== Equus caballus CKAP5 – cytoskeleton associated protein 5 [ENSECAP00000014342] ==

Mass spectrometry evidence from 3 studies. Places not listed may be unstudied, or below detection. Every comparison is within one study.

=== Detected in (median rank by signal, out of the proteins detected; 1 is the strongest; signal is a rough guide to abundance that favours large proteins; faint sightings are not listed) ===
  right atrium	rank 820 of 4800 (1 study)
  left atrium	rank 840 of 4500 (1 study)
  right ventricle	rank 920 of 4600 (1 study)
  left ventricle	rank 1000 of 4500 (1 study)
  articular cartilage	rank 2000 of 3000 (1 study)
  superficial digital flexor tendon	rank 3000 of 4600 (1 study)